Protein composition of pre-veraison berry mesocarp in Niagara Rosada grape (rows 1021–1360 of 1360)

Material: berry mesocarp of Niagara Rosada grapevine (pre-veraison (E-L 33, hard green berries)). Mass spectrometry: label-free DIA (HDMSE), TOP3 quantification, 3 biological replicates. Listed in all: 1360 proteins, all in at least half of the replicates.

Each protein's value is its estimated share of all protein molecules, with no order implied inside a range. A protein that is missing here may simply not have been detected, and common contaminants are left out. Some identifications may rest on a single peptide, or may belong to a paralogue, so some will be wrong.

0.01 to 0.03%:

| gene | accession | name |
| --- | --- | --- |
| accD | Q0ZJ11 | Acetyl-coenzyme A carboxylase carboxyl transferase subunit beta, chloroplastic |
| atpE | Q0ZJ14 | ATP synthase epsilon chain, chloroplastic |
| grip28 | Q9M4H8 | Putative pectin methylesterase inhibitor |
| TMT2 | E3VWV8 | Putative tonoplastic monosaccharide transporter |
| VIT_00s0131g00250 | F6HB48 | Uncharacterized protein |
| VIT_00s0199g00170 | F6GZ61 | Cysteine desulfurase |
| VIT_00s0204g00040 | F6I786 | Cupin_2 domain-containing protein |
| VIT_00s0220g00030 | D7SYP2 | Sm protein F |
| VIT_00s0220g00110 | D7SYQ0 | Acetohydroxy-acid synthase small subunit |
| VIT_00s0225g00130 | D7SYR7 | Alanine transaminase |
| VIT_00s0227g00170 | F6HD99 | t-SNARE coiled-coil homology domain-containing protein |
| VIT_00s0231g00070 | F6HRH7 | Cytochrome b561 and DOMON domain-containing protein |
| VIT_00s0375g00030 | D7U6F9 | Alpha-galactosidase |
| VIT_00s0532g00030 | D7TRU8 | Thioredoxin domain-containing protein |
| VIT_00s0601g00030 | A5C504 | ADP-ribosylation factor-like protein 8a |
| VIT_00s0733g00010 | F6I2F8 | ATP synthase subunit alpha, mitochondrial |
| VIT_00s1217g00010 | D0VBC1 | Phospho-2-dehydro-3-deoxyheptonate aldolase |
| VIT_01s0010g01100 | F6HGH1 | Proteasome assembly chaperone 1 |
| VIT_01s0011g01160 | D7T9Q7 | Haloacid dehalogenase-like hydrolase domain-containing protein 3 |
| VIT_01s0011g03280 | F6HFP5 | Phosphatase PP2A regulatory subunit A/Splicing factor 3B subunit 1-like HEAT repeat domain-containing protein |
| VIT_01s0011g03680 | F6HEW0 | Usp domain-containing protein |
| VIT_01s0011g04140 | F6HEU9 | PB1 domain-containing protein |
| VIT_01s0026g00750 | D7TNL4 | AD domain-containing protein |
| VIT_01s0026g01340 | F6HPH1 | Glutathione transferase |
| VIT_01s0026g01720 | D7TND7 | Single-stranded DNA-binding protein WHY1, chloroplastic |
| VIT_01s0137g00250 | F6GVJ8 | T-complex protein 1 subunit epsilon |
| VIT_01s0146g00070 | D7U5Y1 | Ketoreductase domain-containing protein |
| VIT_02s0012g02050 | F6HT52 | PAP_fibrillin domain-containing protein |
| VIT_02s0025g00270 | D7TV55 | Mitogen-activated protein kinase |
| VIT_02s0033g01330 | D7U3Z9 | ACB domain-containing protein |
| VIT_03s0038g02500 | A5C7K8 | SKP1-like protein |
| VIT_03s0038g02830 | D7U509 | Importin N-terminal domain-containing protein |
| VIT_03s0038g03110 | F6I0W3 | SEC1 family transport protein SLY1 |
| VIT_03s0038g03270 | D7U4X1 | Protein kinase domain-containing protein |
| VIT_03s0038g03680 | F6I0T0 | Ubiquitin domain-containing protein DSK2b |
| VIT_03s0038g04750 | D7U4I8 | Usp domain-containing protein |
| VIT_03s0063g00050 | A5BR79 | Glycosyltransferase |
| VIT_03s0063g02500 | D7TQ10 | C-CAP/cofactor C-like domain-containing protein |
| VIT_03s0088g01190 | A5BEJ8 | Malate dehydrogenase |
| VIT_03s0091g00040 | F6H660 | Glycosyltransferase |
| VIT_03s0091g00740 | D7SXR1 | EGF_CA domain-containing protein |
| VIT_04s0008g00640 | D7STK8 | ENTH domain-containing protein |
| VIT_04s0008g01550 | F6H3Q6 | SHSP domain-containing protein |
| VIT_04s0008g02850 | D7SU52 | Proteasome subunit beta |
| VIT_04s0008g05330 | F6H316 | RNA helicase |
| VIT_04s0023g00670 | D7SPN8 | W2 domain-containing protein |
| VIT_04s0023g02280 | D7SP90 | Salicylate carboxymethyltransferase |
| VIT_04s0023g02310 | D7SP88 | Salicylate carboxymethyltransferase |
| VIT_04s0023g03210 | F6GWN8 | Ribosomal_L2_C domain-containing protein |
| VIT_04s0023g03520 | F6GWM3 | Cold shock domain-containing protein 3 |
| VIT_04s0044g00250 | F6I0J6 | Cysteine synthase |
| VIT_04s0044g01480 | F6I0D4 | 3'(2'),5'-bisphosphate nucleotidase |
| VIT_04s0044g01620 | D7U4B6 | RING-type E3 ubiquitin transferase |
| VIT_05s0020g00720 | D7T684 | Protein kinase domain-containing protein |
| VIT_05s0020g02240 | D7T6M3 | At4g15545-like C-terminal domain-containing protein |
| VIT_05s0020g02770 | F6HDM0 | DUF3700 domain-containing protein |
| VIT_05s0020g02800 | F6HDM2 | ATP-dependent (S)-NAD(P)H-hydrate dehydratase |
| VIT_05s0020g04130 | D7T743 | Aldo_ket_red domain-containing protein |
| VIT_05s0029g00240 | D7SNS5 | Selenium-binding protein 1 |
| VIT_05s0049g01360 | D7SZJ5 | PAP_fibrillin domain-containing protein |
| VIT_05s0049g01860 | D7SZN7 | Gnk2-homologous domain-containing protein |
| VIT_05s0051g00590 | D7TS74 | Pectate lyase |
| VIT_05s0062g00210 | A5B4N7 | V-type proton ATPase subunit F |
| VIT_05s0062g00220 | F6I4C7 | Protein TIC 22-like, chloroplastic |
| VIT_05s0062g01180 | F6I4A5 | Importin N-terminal domain-containing protein |
| VIT_05s0077g01430 | D7SY66 | Importin subunit alpha |
| VIT_05s0077g01540 | F6H6U5 | Bet_v_1 domain-containing protein |
| VIT_05s0077g02020 | F6H6W4 | AB hydrolase-1 domain-containing protein |
| VIT_05s0077g02040 | D7SYB8 | FAA_hydrolase domain-containing protein |
| VIT_05s0094g00750 | D7T2G3 | Stearoyl-[acyl-carrier-protein] 9-desaturase, chloroplastic |
| VIT_05s0094g01160 | A5BNR6 | Enoyl reductase (ER) domain-containing protein |
| VIT_06s0004g03140 | D7SKV8 | Isovaleryl-CoA dehydrogenase, mitochondrial |
| VIT_06s0004g05550 | A5AR55 | Ras-related protein Rab11C |
| VIT_06s0009g00260 | F6HAE8 | Serine/threonine-protein phosphatase |
| VIT_06s0009g00980 | F6HA78 | Abhydrolase_3 domain-containing protein |
| VIT_06s0061g00620 | F6GW90 | Salutaridine reductase |
| VIT_06s0061g00670 | D7SNB1 | Short-chain dehydrogenase/reductase |
| VIT_06s0080g00980 | F6HHD0 | Secoisolariciresinol dehydrogenase |
| VIT_06s0080g01080 | A5BID6 | UBC core domain-containing protein |
| VIT_06s0080g01230 | A5ALT5 | DnaJ protein-like |
| VIT_07s0005g00030 | F6HZ27 | Glutathione transferase |
| VIT_07s0005g01390 | D7U2H8 | Calreticulin |
| VIT_07s0005g01650 | D7U2J9 | Nodal modulator 1 |
| VIT_07s0005g02270 | D7U2Q6 | Protein kinase domain-containing protein |
| VIT_07s0005g02540 | D7U2T4 | Protoporphyrinogen oxidase |
| VIT_07s0005g04970 | A5ASQ0 | NADH dehydrogenase [ubiquinone] 1 alpha subcomplex subunit 13 |
| VIT_07s0005g05730 | F6HZY3 | Uncharacterized protein |
| VIT_07s0104g00440 | D7TPB8 | DLH domain-containing protein |
| VIT_07s0129g00290 | D7TT84 | Formamidase |
| VIT_07s0141g00770 | A5B3S9 | Ras-related protein RABA5e |
| VIT_07s0191g00030 | A5BGY6 | Ras-related protein Rab11A |
| VIT_08s0007g00120 | D7THQ9 | UBC core domain-containing protein |
| VIT_08s0007g01340 | D7THF7 | PI31_Prot_N domain-containing protein |
| VIT_08s0007g01430 | A5C9Q0 | Usp domain-containing protein |
| VIT_08s0007g01660 | F6HKX8 | Protein SSUH2-like |
| VIT_08s0007g01670 | A5C3V1 | 60S ribosomal protein L35a-1 |
| VIT_08s0007g02760 | F6HKP1 | M20_dimer domain-containing protein |
| VIT_08s0007g04750 | D7TIU0 | Ras-related protein RABE1c |
| VIT_08s0007g05370 | F6HK98 | Str_synth domain-containing protein |
| VIT_08s0007g06040 | F6HLL9 | Glucan endo-1,3-beta-D-glucosidase |
| VIT_08s0007g06230 | F6HLK8 | Outer envelope pore protein 16-3, chloroplastic/mitochondrial |
| VIT_08s0007g07000 | F6HLF6 | Dirigent protein |
| VIT_08s0007g07240 | F6HLE6 | Importin N-terminal domain-containing protein |
| VIT_08s0007g08110 | D7TI02 | 1-acylglycerol-3-phosphate O-acyltransferase |
| VIT_08s0040g01270 | D7TQR2 | Protein-tyrosine-phosphatase |
| VIT_08s0040g01710 | F6HR33 | Phenylalanine ammonia-lyase |
| VIT_08s0040g02490 | D7TQG2 | Ras-related protein RABE1c |
| VIT_08s0058g01230 | F6GXX3 | Non-specific lipid-transfer protein |
| VIT_09s0002g00320 | F6HXK8 | Pectinesterase |
| VIT_09s0002g01610 | F6HXY6 | Midasin |
| VIT_09s0002g02500 | D7U032 | Ubiquitin carboxyl-terminal hydrolase |
| VIT_09s0002g05930 | D7U0V7 | DUF642 domain-containing protein |
| VIT_09s0002g06120 | D7U0X4 | Lipoyl-binding domain-containing protein |
| VIT_09s0002g06160 | F6HX98 | Protein kinase domain-containing protein |
| VIT_09s0002g07860 | D7TZ77 | Glycerol kinase |
| VIT_09s0002g08480 | D7TZC8 | PKS_ER domain-containing protein |
| VIT_09s0002g08670 | F6HXR4 | Acetylornithine transaminase |
| VIT_09s0018g01180 | D7T3Z8 | Hydroxyisourate hydrolase |
| VIT_09s0018g01400 | F6HBT7 | Ubiquitin receptor RAD23 |
| VIT_09s0018g01940 | A5B2Z7 | Pyruvate dehydrogenase E1 component subunit alpha |
| VIT_09s0070g00310 | D7U881 | Glucan endo-1,3-beta-D-glucosidase |
| VIT_10s0003g03870 | D7TKA5 | Ornithine aminotransferase |
| VIT_10s0092g00120 | D7U8D8 | Gamma-soluble NSF attachment protein |
| VIT_10s0116g00290 | F6HRE6 | SEP domain-containing protein |
| VIT_11s0016g00780 | D7TCC5 | Cupin_5 domain-containing protein |
| VIT_11s0016g02170 | F6HGW0 | CAF1C_H4-bd domain-containing protein |
| VIT_11s0037g00330 | D7U1C3 | Nucleoid-associated protein, chloroplastic |
| VIT_11s0037g00340 | F6HYK1 | Homoserine kinase |
| VIT_11s0065g00480 | F6H9Q5 | Prefoldin subunit 1 |
| VIT_11s0118g00200 | F6HCG2 | Sucrose-phosphate synthase |
| VIT_11s0118g00350 | D7T4X2 | H(+)-exporting diphosphatase |
| VIT_11s0118g00390 | A5BSD9 | Fe2OG dioxygenase domain-containing protein |
| VIT_11s0118g00590 | D7T4Z4 | Transmembrane protein |
| VIT_12s0028g00930 | E0CU14 | Glutathione transferase |
| VIT_12s0035g00310 | F6HK75 | Protein kinase domain-containing protein |
| VIT_12s0057g00010 | D7TCZ8 | diacylglycerol kinase |
| VIT_12s0057g01080 | F6HHQ2 | Nitrile-specifier protein 5 |
| VIT_12s0057g01270 | D7TD95 | AMP-binding domain-containing protein |
| VIT_12s0059g00220 | D7TE47 | AB hydrolase-1 domain-containing protein |
| VIT_12s0059g00270 | D7TE52 | NADPH-protochlorophyllide oxidoreductase |
| VIT_12s0059g00770 | D7TE88 | L-ascorbate oxidase-like |
| VIT_12s0059g02150 | D7TEL2 | Aconitate hydratase |
| VIT_13s0019g00550 | F6HN87 | ADF-H domain-containing protein |
| VIT_13s0019g02850 | F6HNQ5 | SHSP domain-containing protein |
| VIT_13s0064g00810 | F6HB65 | carotenoid 9,10-dioxygenase |
| VIT_13s0064g01450 | D7T2W1 | DUF953 domain-containing protein |
| VIT_13s0067g02210 | D7T4H1 | Alpha-soluble NSF attachment protein |
| VIT_13s0067g02450 | D7T4F6 | Uroporphyrinogen decarboxylase |
| VIT_13s0067g03470 | D7T492 | GST N-terminal domain-containing protein |
| VIT_13s0084g00050 | F6HV98 | Cysteine proteinase inhibitor |
| VIT_14s0030g01980 | D7TUK6 | Aldo_ket_red domain-containing protein |
| VIT_14s0030g02050 | D7TUJ9 | Aldo_ket_red domain-containing protein |
| VIT_14s0030g02060 | F6HTR8 | Aldo_ket_red domain-containing protein |
| VIT_14s0060g00360 | F6I4H9 | Aminotran_5 domain-containing protein |
| VIT_14s0060g01280 | D7UA22 | H(+)-exporting diphosphatase |
| VIT_14s0060g02140 | F6I4M7 | Stress-related protein |
| VIT_14s0066g00250 | F6HUT2 | GDSL esterase/lipase |
| VIT_14s0066g00800 | F6HUX3 | DUF1421 domain-containing protein |
| VIT_14s0068g00220 | D7SVA4 | Eukaryotic translation initiation factor 3 subunit M |
| VIT_14s0068g00800 | D7SVE8 | t-SNARE coiled-coil homology domain-containing protein |
| VIT_14s0068g01210 | D7SVI7 | Zerumbone synthase |
| VIT_14s0108g01200 | F6H5V9 | V-SNARE domain-containing protein |
| VIT_14s0108g01320 | D7SXH0 | Phytocyanin domain-containing protein |
| VIT_14s0171g00440 | D7UBG8 | Glyceraldehyde-3-phosphate dehydrogenase |
| VIT_15s0021g00500 | D7SM51 | Malic enzyme |
| VIT_15s0021g01660 | D7SLX8 | Plasma membrane ATPase |
| VIT_15s0048g01850 | F6I323 | GH16 domain-containing protein |
| VIT_16s0022g00640 | F6HAU1 | BAG family molecular chaperone regulator 7 |
| VIT_16s0022g00680 | D7T293 | Monocopper oxidase-like protein SKS1 |
| VIT_16s0050g01150 | F6H6C3 | HATPase_c domain-containing protein |
| VIT_17s0000g00690 | F6GT05 | Pyruvate dehydrogenase E1 component subunit beta |
| VIT_17s0000g01840 | D7SGU1 | 3-oxoacyl-[acyl-carrier-protein] reductase |
| VIT_17s0000g01950 | F6GSP9 | Dihydropyrimidine dehydrogenase (NADP(+)) |
| VIT_17s0000g02670 | D7SJ83 | Uncharacterized protein |
| VIT_17s0000g03530 | F6GTN2 | 40S ribosomal protein S7 |
| VIT_17s0000g05820 | D7SIE6 | UBC core domain-containing protein |
| VIT_17s0000g06050 | F6GT88 | Methyltransferase |
| VIT_17s0000g06580 | F6GT59 | V-SNARE domain-containing protein |
| VIT_17s0000g06960 | F6GT25 | UDP-glucose 6-dehydrogenase |
| VIT_17s0000g08140 | F6GSR8 | Protein kinase domain-containing protein |
| VIT_17s0000g08840 | D7SHN0 | Trans-2-enoyl-CoA reductase, mitochondrial |
| VIT_17s0000g09870 | F6GTM6 | MI domain-containing protein |
| VIT_17s0119g00350 | D7TYA2 | 3,4-dihydroxy-2-butanone kinase |
| VIT_18s0001g01640 | E0CR04 | UTP-monosaccharide-1-phosphate uridylyltransferase |
| VIT_18s0001g05810 | B2LXS2 | Mitochondrial cytochrome c |
| VIT_18s0001g06200 | F6H0X1 | Serine/threonine-protein phosphatase 2A activator |
| VIT_18s0001g08010 | F6GZK7 | PB1 domain-containing protein |
| VIT_18s0001g08120 | A5BZY4 | Ubiquitin-fold modifier-conjugating enzyme 1 |
| VIT_18s0001g13000 | F6H1J1 | MHD domain-containing protein |
| VIT_18s0001g13250 | A5AML5 | Thioredoxin |
| VIT_18s0001g15090 | F6GZU4 | Ras-related protein RABC1 |
| VIT_18s0041g01230 | F6I3V5 | Stromal 70 kDa heat shock-related protein, chloroplastic |
| VIT_18s0041g01360 | D7U970 | Protein TIC 40, chloroplastic |
| VIT_18s0072g00310 | D7SRE5 | RRM domain-containing protein |
| VIT_18s0072g00340 | F6GY49 | 60S ribosomal protein L3 |
| VIT_18s0072g01000 | F6GY10 | Dihydrolipoamide acetyltransferase component of pyruvate dehydrogenase complex |
| VIT_19s0014g01520 | F6H2P8 | DJ-1/PfpI domain-containing protein |
| VIT_19s0014g01900 | F6H1Z6 | Protein transport protein Sec24-like |
| VIT_19s0014g02840 | E0CSL3 | 3-deoxy-manno-octulosonate cytidylyltransferase |
| VIT_19s0014g03130 | E0CSN8 | DUF3700 domain-containing protein |
| VIT_19s0014g03400 | F6H283 | Protein kinase domain-containing protein |
| VIT_19s0014g04710 | F6H2H2 | MORF/ORRM1/DAG-like MORF domain-containing protein |
| VIT_19s0015g00690 | D7UAI8 | AvrRpt-cleavage domain-containing protein |
| VIT_19s0015g00920 | A5APB9 | Heterogeneous nuclear ribonucleoprotein 27C |
| VIT_19s0015g02880 | F6I523 | Glutathione transferase |
| VIT_19s0085g00600 | D7T0U8 | Glyceraldehyde-3-phosphate dehydrogenase |
| VIT_19s0085g00720 | D7T0T9 | 3-deoxy-8-phosphooctulonate synthase |
| VIT_19s0085g00730 | F6H9U4 | Prohibitin |
| VIT_19s0090g00380 | A5BK29 | Ubiquitin thioesterase OTU1 |
| VIT_19s0177g00220 | D7T0B5 | Electron transfer flavoprotein subunit alpha |

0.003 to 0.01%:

| gene name | accession | protein |
| --- | --- | --- |
| CxxS1 | E0CT49 | Thioredoxin h-type |
| PIP2 | A3FA68 | Aquaporin PIP23 |
| Trxh1 | F6GWR8 | Thioredoxin h1 |
| VIT_00s0199g00140 | F6GZ60 | 14_3_3 domain-containing protein |
| VIT_00s0264g00100 | F6HAH8 | Phospholipase D |
| VIT_00s0404g00080 | A5BEL8 | Vacuolar protein sorting-associated protein 28 homolog |
| VIT_00s0531g00050 | F6HRX1 | Acetyl-CoA acetyltransferase, cytosolic 2 |
| VIT_00s1995g00010 | F6HX00 | Phosphoenolpyruvate carboxykinase (ATP) |
| VIT_01s0010g01840 | D7TAG7 | GRAM domain-containing protein |
| VIT_01s0011g00620 | F6HF87 | 14_3_3 domain-containing protein |
| VIT_01s0011g01420 | D7T9N2 | UDP-N-acetylglucosamine diphosphorylase 1 |
| VIT_01s0011g03090 | D7T989 | Allene-oxide cyclase |
| VIT_01s0011g04990 | A5BL10 | Protein groES |
| VIT_01s0011g05110 | A5BAX1 | Bet_v_1 domain-containing protein |
| VIT_01s0011g05600 | F6HFE4 | Gnk2-homologous domain-containing protein |
| VIT_01s0011g06610 | F6HF89 | Glutamate decarboxylase |
| VIT_02s0025g03590 | D7TW03 | Glutathione peroxidase |
| VIT_02s0025g04210 | D7TW56 | UDP-glucose 4-epimerase |
| VIT_02s0025g04310 | F6HUG9 | Thaumatin-like protein |
| VIT_02s0025g04560 | F6HUI4 | Amine oxidase |
| VIT_02s0087g00400 | D7TFE6 | Pectin acetylesterase |
| VIT_03s0017g01210 | D7TU92 | Protein EXORDIUM-like 2 |
| VIT_03s0038g03570 | D7U4U5 | L-ascorbate oxidase-like |
| VIT_03s0063g01150 | D7TPQ0 | Fe2OG dioxygenase domain-containing protein |
| VIT_04s0008g00760 | D7STL9 | PITH domain-containing protein |
| VIT_04s0008g05120 | D7SUR2 | Abhydrolase_2 domain-containing protein |
| VIT_04s0008g06720 | F6H341 | Protein-serine/threonine phosphatase |
| VIT_04s0008g07400 | F6H3M3 | NAD(P)-bd_dom domain-containing protein |
| VIT_04s0023g00730 | D7SPN2 | Peptidase A1 domain-containing protein |
| VIT_04s0023g01320 | F6GWY9 | NAD(P)H dehydrogenase (quinone) |
| VIT_04s0210g00050 | D7U6N0 | Str_synth domain-containing protein |
| VIT_05s0020g03450 | F6HDQ2 | 40S ribosomal protein S18 |
| VIT_05s0062g00980 | D7U9L7 | Aldo_ket_red domain-containing protein |
| VIT_05s0077g01990 | F6H6W3 | AB hydrolase-1 domain-containing protein |
| VIT_05s0094g00150 | D7T2B3 | Membrane-associated 30 kDa protein, chloroplastic |
| VIT_05s0094g00740 | F6HB24 | Acyl-[acyl-carrier-protein] desaturase |
| VIT_05s0094g00930 | F6HAX8 | HotDog ACOT-type domain-containing protein |
| VIT_05s0094g01130 | D7T2K0 | PKS_ER domain-containing protein |
| VIT_06s0004g04390 | A5AXR4 | UDP-glucuronate decarboxylase |
| VIT_06s0004g04930 | D7SKD8 | Oxysterol-binding protein-related protein 3C |
| VIT_07s0005g00290 | F6HZ39 | UspA domain-containing protein |
| VIT_07s0005g01670 | F6HZB0 | Uncharacterized protein |
| VIT_07s0031g02350 | F6H4D8 | Auxilin-related protein 2 |
| VIT_07s0104g01810 | D7TNZ9 | Glutathione transferase |
| VIT_08s0007g06060 | F6HLL8 | Glucan endo-1,3-beta-D-glucosidase |
| VIT_08s0007g07270 | F6HLE5 | Mitochondrial dicarboxylate/tricarboxylate transporter DTC |
| VIT_08s0007g07530 | F6HLA7 | NADPH-dependent aldehyde reductase-like protein, chloroplastic |
| VIT_08s0007g07690 | F6HL98 | LRRNT_2 domain-containing protein |
| VIT_08s0007g07800 | A5AWW7 | Ras-related protein RABA4d |
| VIT_08s0032g00470 | D7U8L2 | Beta-glucosidase BoGH3B |
| VIT_08s0040g00010 | F6HQU2 | Protein kinase domain-containing protein |
| VIT_08s0040g01190 | F6HR64 | 3-oxoacyl-[acyl-carrier-protein] reductase FabG |
| VIT_08s0040g01200 | F6HR63 | 3-oxoacyl-[acyl-carrier-protein] reductase FabG |
| VIT_08s0056g00500 | F6HMT2 | Uncharacterized protein |
| VIT_08s0056g00620 | F6HMT9 | V-type proton ATPase subunit E |
| VIT_09s0002g00820 | F6HXQ8 | (S)-2-hydroxy-acid oxidase |
| VIT_09s0002g05250 | D7U0Q3 | Aminotran_1_2 domain-containing protein |
| VIT_10s0071g00850 | F6HVY8 | DUF6817 domain-containing protein |
| VIT_11s0016g04290 | F6HH42 | ECH_2 domain-containing protein |
| VIT_11s0016g05770 | F6HHB0 | Galactinol--sucrose galactosyltransferase |
| VIT_11s0052g00020 | A5AF64 | Ubiquitin-specific protease family C19-related protein |
| VIT_11s0065g00140 | F6H9N7 | Protein kinase domain-containing protein |
| VIT_12s0035g01210 | D7TGR0 | Cytochrome c domain-containing protein |
| VIT_12s0035g01900 | F6HJZ5 | Pectinesterase |
| VIT_12s0059g01310 | D7TED8 | Small ubiquitin-related modifier |
| VIT_12s0059g02370 | D7TEM8 | SUI1 domain-containing protein |
| VIT_12s0142g00180 | F6HNZ3 | Peroxisomal and mitochondrial division factor 2 |
| VIT_13s0019g02050 | F6HNV2 | ATPase_AAA_core domain-containing protein |
| VIT_13s0064g01300 | D7T2X5 | Ras-related protein RGP1 |
| VIT_13s0067g00180 | D7T4T3 | Lactamase_B domain-containing protein |
| VIT_13s0067g02640 | D7T4E7 | Alpha-galactosidase |
| VIT_13s0073g00610 | D7T3A6 | Ubiquitinyl hydrolase 1 |
| VIT_14s0006g01660 | D7TSS8 | Pyridoxal kinase |
| VIT_14s0006g02830 | F6HSS0 | 40S ribosomal protein S7 |
| VIT_14s0066g02400 | D7TWZ7 | NTP_transferase domain-containing protein |
| VIT_14s0066g02410 | F6HV69 | Aldedh domain-containing protein |
| VIT_14s0171g00100 | D7UBD5 | Phytocyanin domain-containing protein |
| VIT_14s0219g00150 | F6GX63 | Succinate dehydrogenase [ubiquinone] iron-sulfur subunit, mitochondrial |
| VIT_15s0048g01000 | F6I367 | Epimerase domain-containing protein |
| VIT_16s0022g01690 | D7T232 | PHB domain-containing protein |
| VIT_16s0039g01130 | F6HEB3 | Phenylalanine ammonia-lyase |
| VIT_16s0050g02450 | A5APR3 | UBA domain-containing protein |
| VIT_16s0098g00850 | F6H775 | Caffeic acid 3-O-methyltransferase |
| VIT_17s0000g01290 | F6GSW1 | UDP-arabinopyranose mutase |
| VIT_17s0000g02480 | D7SJA1 | EF-hand domain-containing protein |
| VIT_17s0000g09230 | F6GSH2 | Plant intracellular Ras-group-related LRR protein 9 |
| VIT_18s0001g00180 | E0CQS1 | Protein kinase domain-containing protein |
| VIT_18s0001g02490 | F6HJE0 | Polyadenylate-binding protein |
| VIT_18s0001g03230 | F6H0T0 | N-acyl-L-amino-acid amidohydrolase |
| VIT_18s0001g11270 | F6H1E8 | SERPIN domain-containing protein |
| VIT_18s0001g11630 | F6H025 | Allene oxide synthase 1, chloroplastic |
| VIT_18s0001g12390 | E0CQB9 | Glucan endo-1,3-beta-D-glucosidase |
| VIT_18s0001g13090 | A5AEB9 | AAA domain-containing protein |
| VIT_18s0001g15450 | F6H098 | Alcohol dehydrogenase 1 |
| VIT_18s0041g00370 | F6I413 | Cystatin domain-containing protein |
| VIT_18s0089g00410 | F6GW11 | Sucrose-phosphate synthase |
| VIT_19s0014g01890 | F6H1Z5 | PKS_ER domain-containing protein |
| VIT_19s0014g02460 | F6H232 | Phytocyanin domain-containing protein |
| VIT_19s0014g02880 | F6H255 | Cellulase domain-containing protein |
| VIT_19s0015g01720 | D7UAT6 | Fructose-bisphosphate aldolase |
| VIT_19s0027g00780 | F6H4T6 | NADH dehydrogenase [ubiquinone] flavoprotein 1, mitochondrial |
| VIT_19s0090g00430 | F6HEK2 | Ubiquitin-like domain-containing protein |
| VIT_19s0093g00190 | F6HR74 | Glutathione transferase |
| VIT_19s0093g00510 | D7TQZ8 | (S)-2-hydroxy-acid oxidase |

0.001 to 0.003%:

| gene | protein id | protein |
| --- | --- | --- |
| VIT_00s0323g00060 | F6HHS0 | PMEI domain-containing protein |
| VIT_01s0127g00520 | F6HHV2 | protein-disulfide reductase |
| VIT_02s0025g04330 | F6HUH1 | Thaumatin-like protein |
| VIT_02s0025g04340 | F6HUH2 | Thaumatin-like protein |
| VIT_03s0063g01330 | D7TPR8 | Fe2OG dioxygenase domain-containing protein |
| VIT_03s0091g00970 | D7SXP2 | ADP-ribosylation factor-like protein 8a |
| VIT_04s0008g04210 | D7SUH5 | Two-on-two hemoglobin-3 |
| VIT_05s0020g02310 | F6HDJ6 | Pyruvate, phosphate dikinase |
| VIT_05s0062g00840 | A5C9K9 | Ras-related protein RABA5e |
| VIT_05s0062g00950 | D7U9L4 | Aldo_ket_red domain-containing protein |
| VIT_05s0094g00280 | F6HAW3 | chitinase |
| VIT_06s0004g05730 | D7SK62 | Usp domain-containing protein |
| VIT_06s0061g00550 | D7SNC1 | Xyloglucan endotransglucosylase/hydrolase |
| VIT_07s0005g02710 | F6HZG4 | DUF7705 domain-containing protein |
| VIT_08s0007g03690 | D7TJ39 | IU_nuc_hydro domain-containing protein |
| VIT_09s0002g02260 | A5B4B3 | Plasma membrane ATPase |
| VIT_10s0116g01610 | E0CVR9 | L-ascorbate oxidase-like |
| VIT_11s0016g00230 | D7TC80 | AAA domain-containing protein |
| VIT_14s0060g01320 | F6I4S1 | Usp domain-containing protein |
| VIT_14s0066g01080 | F6HUY6 | ADP-ribosylation factor |
| VIT_18s0001g01030 | F6H0E3 | protein-disulfide reductase |
| VIT_18s0001g01430 | F6HJC1 | GFO_IDH_MocA domain-containing protein |
| VIT_18s0001g08530 | E0CNX5 | Uncharacterized protein |
| VIT_18s0001g12830 | E0CQG0 | Mannan endo-1,4-beta-mannosidase |
| VIT_18s0122g01440 | F6I6S6 | Acyl-activating enzyme 1, peroxisomal |

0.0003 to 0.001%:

| gene name | accession | name |
| --- | --- | --- |
| VIT_15s0048g02390 | F6I2Z6 | Inorganic diphosphatase |